**Canopy FGF signaling regulator 2 (CNPY2) in Equus caballus [F7DEN7]**

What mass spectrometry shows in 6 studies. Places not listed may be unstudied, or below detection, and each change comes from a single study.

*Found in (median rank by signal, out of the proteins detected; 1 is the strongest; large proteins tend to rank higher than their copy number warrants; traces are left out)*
- superficial digital flexor tendon  rank 620 of 4600 (1 study)
- common digital extensor tendon  rank 660 of 3800 (1 study)
- deep digital flexor tendon  rank 690 of 3900 (1 study)
- endometrium  rank 580 of 2000 (1 study)
- myofibroblasts  rank 800 of 3200 (1 study)
- articular cartilage  rank 840 of 3000 (1 study)
- left atrium  rank 1400 of 2800 (2 studies, 960 to 1800)
- left ventricle  rank 1600 of 2700 (1 study)
- right atrium  rank 1800 of 3000 (1 study)